Title: Salmo salar LOC106590025 Integrin beta

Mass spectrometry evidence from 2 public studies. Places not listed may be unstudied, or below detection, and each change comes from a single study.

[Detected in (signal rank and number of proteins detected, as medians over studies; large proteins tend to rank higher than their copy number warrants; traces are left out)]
- blood serum	no. 250 of 440 (1 study)
- pituitary gland	no. 2900 of 9400 (1 study)
- medulla oblongata	no. 5200 of 9100 (1 study)
- telencephalon	no. 5700 of 9700 (1 study)
- optic tectum	no. 6100 of 9400 (1 study)